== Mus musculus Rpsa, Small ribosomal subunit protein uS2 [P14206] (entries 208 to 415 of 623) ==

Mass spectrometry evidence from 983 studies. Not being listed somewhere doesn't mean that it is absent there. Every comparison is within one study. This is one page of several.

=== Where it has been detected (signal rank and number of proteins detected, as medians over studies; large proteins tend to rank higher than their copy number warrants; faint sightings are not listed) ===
* tenocytes	#330 of 6200 (1 study)
* B16-F10 cells	#370 of 7400 (1 study)
* hematopoietic stem cells	#170 of 1500 (3 studies, 81 to 400)
* skin	#220 of 2600 (4 studies, 100 to 710)
* lung	#310 of 5000 (21 studies, middle half 250 to 470)
* RAW264.7 cells (Mus musculus with Streptococcus suis)	#230 of 2800 (1 study)
* intestinal dendritic cells	#110 of 580 (1 study)
* MII oocytes	#270 of 3800 (4 studies, 230 to 340)
* Hoxb8-derived neutrophils	#280 of 3900 (1 study)
* glomerulus	#300 of 4200 (5 studies, 140 to 700)
* adipose tissue	#370 of 6500 (1 study)
* retina	#280 of 3800 (14 studies, middle half 240 to 350)
* sciatic nerve	#340 of 5500 (6 studies, 220 to 480)
* left ventricle	#320 of 4700 (6 studies, 160 to 530)
* full-grown oocytes	#270 of 3200 (2 studies, 250 to 280)
* hippocampal slice culture	#200 of 1800 (1 study)
* kidney tubules	#370 of 6100 (2 studies, 300 to 440)
* kidney glomerulus	#450 of 8800 (1 study)
* gonadal adipose tissue	#390 of 6400 (1 study)
* colon (Mus musculus with Citrobacter rodentium)	#330 of 4700 (1 study)
* suprachiasmatic nucleus	#190 of 1500 (1 study)
* brown adipose tissue	#330 of 4300 (11 studies, middle half 300 to 360)
* oocytes	#220 of 2000 (9 studies, middle half 160 to 320)
* pulmonary artery smooth muscle cells	#240 of 2200 (1 study)
* brain endothelial cells	#280 of 3100 (7 studies, 160 to 680)
* Purkinje cells	#260 of 2600 (1 study)
* circle of Willis	#330 of 4000 (1 study)
* epididymal white adipose tissue	#370 of 4800 (5 studies, 170 to 1000)
* bone marrow neutrophils	#330 of 3700 (4 studies, 200 to 720)
* 8-cell embryo	#240 of 1900 (4 studies, 240 to 290)
* pancreatic cancer organoids	#390 of 5100 (1 study)
* right ventricle	#380 of 4800 (4 studies, 120 to 590)
* KPK cells	#340 of 3700 (1 study)
* spinal cord stem cell cultures	#390 of 4900 (1 study)
* type II pneumocytes	#230 of 1600 (1 study)
* late 1-cell embryo	#410 of 5200 (2 studies, 340 to 480)
* triceps brachii muscle	#250 of 2000 (1 study)
* lens fiber cells	#270 of 2300 (1 study)
* hepatocytes	#360 of 3900 (5 studies, 200 to 630)
* kidney	#420 of 5100 (27 studies, middle half 320 to 630)
* MC3T3 cells	#130 of 480 (1 study)
* B cells	#460 of 6000 (3 studies, 350 to 780)
* cornea (Mus musculus with Homo sapiens)	#170 of 830 (1 study)
* heart endothelial cells	#180 of 820 (1 study)
* lung endothelial cells	#180 of 900 (1 study)
* seminal vesicle	#150 of 560 (1 study)
* bone marrow myeloid cells	#110 of 300 (1 study)
* intestinal villus	#200 of 1000 (1 study)
* humerus	#99 of 240 (1 study)
* B16 cells	#470 of 5600 (1 study)
* colon epithelium (Mus musculus with Citrobacter rodentium)	#500 of 6300 (1 study)
* sublingual gland	#390 of 3900 (1 study)
* visceral adipose tissue	#510 of 6300 (2 studies, 310 to 700)
* cerebral microvessels	#310 of 2300 (1 study)
* liver-recruited macrophages	#440 of 4600 (1 study)
* cornea	#210 of 1000 (2 studies, 160 to 250)
* 1-cell embryo	#290 of 2000 (2 studies, 270 to 320)
* dentate gyrus	#410 of 3800 (2 studies, 240 to 570)
* podocytes	#490 of 5500 (2 studies, 430 to 550)
* colonic mucus	#260 of 1500 (1 study)
* cerebral cortex	#450 of 4500 (15 studies, middle half 280 to 660)
* intestine	#520 of 6000 (4 studies, 160 to 1100)
* PMJ2-R cells	#130 of 370 (1 study)
* heart infarct border zone	#360 of 2900 (1 study)
* Th17 cells	#460 of 4600 (2 studies, 37 to 880)
* cortico-hippocampal neurons	#420 of 3800 (1 study)
* brainstem	#480 of 5000 (2 studies, 420 to 540)
* cardiomyocytes	#290 of 1800 (3 studies, 250 to 970)
* metaphase II oocytes	#280 of 1600 (1 study)
* gastrocnemius muscle	#360 of 2700 (7 studies, 250 to 760)
* LLC cells	#510 of 5500 (1 study)
* aortic root	#340 of 2400 (1 study)
* mixed forebrain culture	#410 of 3300 (1 study)
* kidney cortex	#290 of 1700 (2 studies, 270 to 320)
* tibialis anterior muscle	#310 of 1900 (4 studies, 260 to 650)
* intestinal crypts	#440 of 3800 (2 studies, 410 to 460)
* subcutaneous adipose tissue	#560 of 6200 (2 studies, 310 to 810)
* bone marrow inflammatory monocytes	#590 of 6700 (1 study)
* forebrain	#490 of 4700 (2 studies, 310 to 670)
* skin fibroblasts	#530 of 5400 (1 study)
* cerebellum	#430 of 3600 (11 studies, middle half 250 to 570)
* MH22a cells	#580 of 6300 (1 study)
* neural retina	#580 of 6200 (2 studies, 230 to 930)
* skeletal muscle	#420 of 3200 (16 studies, middle half 340 to 610)
* olfactory bulb	#450 of 3600 (3 studies, 290 to 3800)
* heart	#440 of 3400 (37 studies, middle half 360 to 620)
* late 2-cell embryo	#550 of 5200 (2 studies, 480 to 620)
* colon epithelial cells	#530 of 4700 (5 studies, 43 to 700)
* aorta	#400 of 2800 (6 studies, 250 to 530)
* KP-1 cells	#470 of 3600 (1 study)
* aortic arch	#320 of 1700 (3 studies, 150 to 500)
* glomerular endothelial cells	#500 of 4000 (1 study)
* heart left ventricle	#400 of 2500 (8 studies, middle half 340 to 500)
* hippocampus	#510 of 4100 (47 studies, middle half 420 to 840)
* mesangial cells	#480 of 3500 (1 study)
* brain	#550 of 4400 (47 studies, middle half 370 to 860)
* naive CD4+ T cells	#500 of 3500 (4 studies, 150 to 1400)
* muscle	#500 of 3500 (3 studies, 260 to 780)
* mast cells	#690 of 6600 (1 study)
* extensor digitorum longus muscle	#500 of 3400 (2 studies, 490 to 500)
* 4-cell embryo	#350 of 1700 (4 studies, 260 to 430)
* corpus callosum	#620 of 5100 (2 studies, 570 to 660)
* hypothalamus	#540 of 3900 (9 studies, middle half 470 to 620)
* intestinal smooth muscle	#270 of 960 (1 study)
* spinal cord	#500 of 3300 (6 studies, 310 to 870)
* 2-cell embryo	#380 of 1800 (2 studies)
* soleus muscle	#530 of 3500 (8 studies, middle half 450 to 620)
* striatum	#610 of 4600 (10 studies, middle half 530 to 710)
* lung neutrophils	#570 of 4000 (2 studies, 480 to 670)
* middle cerebral artery	#300 of 1100 (1 study)
* trachea	#330 of 1300 (1 study)
* spinal cord neural stem cells	#680 of 5400 (1 study)
* saliva	#490 of 2700 (1 study)
* carotid artery	#160 of 300 (1 study)
* rod photoreceptors	#310 of 1100 (1 study)
* Th2 cells	#810 of 7200 (2 studies, 650 to 970)
* cortical projection neurons	#360 of 1400 (1 study)
* embryonic heart ventricle	#220 of 500 (1 study)
* motor cortex	#440 of 2100 (1 study)
* tendon	#470 of 2300 (3 studies, 100 to 570)
* quadriceps muscle	#550 of 3100 (3 studies, 330 to 960)
* cortex	#570 of 3400 (4 studies, 370 to 4100)
* dorsal root ganglion macrophages	#430 of 1900 (1 study)
* left atrium	#730 of 5300 (2 studies, 360 to 1100)
* right atrium	#740 of 5500 (2 studies, 400 to 1100)
* blood basophils	#620 of 3700 (1 study)
* N9 microglia	#830 of 6300 (1 study)
* ventral mesencephalon	#400 of 1500 (1 study)
* cultured hippocampal neurons	#700 of 4400 (1 study)
* thoracic aorta	#720 of 4400 (2 studies, 360 to 1100)
* nucleus accumbens	#450 of 1700 (4 studies, 350 to 660)
* amniotic fluid	#250 of 530 (1 study)
* frontal cortex	#730 of 4200 (3 studies, 360 to 4400)
* skeletal muscle fibers	#460 of 1700 (2 studies, 400 to 510)
* liver sinusoidal endothelial cells	#910 of 6500 (1 study)
* small mesenteric artery	#370 of 1100 (1 study)
* muscle-tendon junction	#680 of 3400 (1 study)
* cortical astrocytes	#720 of 3900 (2 studies, 78 to 1400)
* blood plasma	#490 of 1700 (2 studies, 440 to 540)
* alveolar type 2 cells	#720 of 3700 (1 study)
* synovial fluid	#520 of 2000 (1 study)
* medial forebrain bundle	#450 of 1500 (1 study)
* brain interstitial fluid	#270 of 510 (1 study)
* tear fluid	#440 of 1300 (2 studies, 380 to 510)
* NSC-34 cells	#1000 of 6300 (1 study)
* flexor digitorum brevis muscle	#520 of 1700 (1 study)
* gonadal white adipose tissue	#420 of 1000 (1 study)
* sperm	#840 of 4200 (3 studies, 450 to 960)
* thalamus	#940 of 5200 (2 studies, 440 to 1400)
* diaphragm	#1000 of 6100 (1 study)
* superior mesenteric artery	#680 of 2400 (1 study)
* caudate putamen	#530 of 1500 (1 study)
* blood myeloid cells	#1100 of 6000 (1 study)
* ventral tegmental area	#800 of 3200 (1 study)
* medial prefrontal cortex	#700 of 2400 (1 study)
* rectus femoris muscle	#750 of 2700 (1 study)
* prefrontal cortex	#1100 of 5600 (4 studies, 370 to 1700)
* ear dermis	#660 of 2000 (1 study)
* oocytes and preimplantation embryos	#770 of 2600 (1 study)
* back skin dermis	#660 of 1900 (1 study)
* activated CD4+ T cells	#1000 of 4600 (2 studies, 770 to 1300)
* kidney (Mus musculus with Mouse kidney parvovirus)	#710 of 2100 (1 study)
* nucleus pulposus	#1000 of 4300 (1 study)
* gastric epithelial cells	#1300 of 4400 (1 study)
* cerebrospinal fluid	#980 of 2500 (2 studies, 700 to 1200)
* urine	#1000 of 2000 (1 study)
* cecal contents (microbial community with Mus musculus)	#1000 of 1800 (1 study)

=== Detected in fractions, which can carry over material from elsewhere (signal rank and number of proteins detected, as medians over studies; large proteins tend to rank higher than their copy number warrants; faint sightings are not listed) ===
* thymus, ribosomes	#3 of 230 (1 study)
* frontal cortex, synaptosomes	#20 of 3000 (1 study)
* Engelbreth-Holm-Swarm sarcoma, extracellular matrix	#16 of 1600 (1 study)
* bone marrow, cytoplasm	#41 of 7300 (1 study)
* liver, ribosomes	#8 of 280 (1 study)
* hepatic stellate cells, cytosol	#29 of 3100 (1 study)
* embryonic stem cells, cytosol	#30 of 3300 (1 study)
* brain, ribosomes	#10 of 340 (1 study)
* neocortex, polysomes	#25 of 2000 (1 study)
* kidney, ribosomes	#10 of 310 (1 study)
* C2C12 cells, cytoplasm	#50 of 6900 (1 study)
* J774 macrophages, light membranes	#35 of 3100 (1 study)
* GT1-7 cells, light organelle pellet	#39 of 3500 (1 study)
* cancer-associated fibroblasts, culture medium	#40 of 3400 (1 study)
* mesothelial cells, cytosol	#46 of 4200 (1 study)
* small intestinal epithelial cells, cytosol	#50 of 4900 (1 study)
* stem cells, chromatin	#49 of 4300 (1 study)
* macrophages, ribosomes	#29 of 1400 (1 study)
* pancreas, soluble fraction	#63 of 4000 (1 study)
* neocortex, 80S ribosomes	#49 of 2200 (1 study)
* Matrigel, extracellular matrix	#25 of 460 (1 study)
* forebrain, ribosome-enriched fraction	#24 of 400 (1 study)
* embryonic fibroblasts, membranes	#73 of 3700 (1 study)
* GT1-7 cells, mitochondria	#72 of 3400 (1 study)
* cortical neuron soma, soma	#95 of 5800 (1 study)
* cortical neurons, membranes	#56 of 1900 (1 study)
* Neuro-2a cells, soluble fraction	#52 of 1300 (1 study)
* embryonic fibroblasts, cytoplasm	#68 of 2000 (1 study)
* retina, membranes	#99 of 4200 (1 study)
* liver, extracellular vesicles	#66 of 1400 (1 study)
* RAW264.7 osteoclast-like cells, extracellular vesicles	#45 of 610 (1 study)
* MIN6 cells, extracellular vesicles	#60 of 1100 (1 study)
* bone marrow, membranes	#190 of 8500 (1 study)
* RAW264.7 cells, extracellular vesicles	#64 of 930 (1 study)
* brain, pericentric heterochromatin	#110 of 2800 (1 study)
* RAW264.7 cells, culture medium	#58 of 680 (1 study)
* embryonic stem cells, nucleus	#150 of 4200 (3 studies, 72 to 720)
* liver, nucleus	#120 of 2800 (1 study)
* embryonic stem cells, ribosome-associated proteins	#66 of 730 (1 study)
* cerebral cortex, cytosol	#230 of 8200 (1 study)
* brain, nucleus	#150 of 3100 (1 study)